## Chlorocebus sabaeus LSM14A (LSM14A mRNA processing body assembly factor)

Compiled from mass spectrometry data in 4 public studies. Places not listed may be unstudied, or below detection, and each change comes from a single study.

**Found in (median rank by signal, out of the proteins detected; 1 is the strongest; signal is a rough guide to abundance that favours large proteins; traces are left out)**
  COS-7 cells [#1700 of 7900 (1 study)]
  Vero E6 cells [#1400 of 5100 (2 studies, 1300 to 1500)]
  Vero E6 cells (Chlorocebus sabaeus with Severe acute respiratory syndrome coronavirus 2) [#1700 of 4400 (3 studies, 760 to 2900)]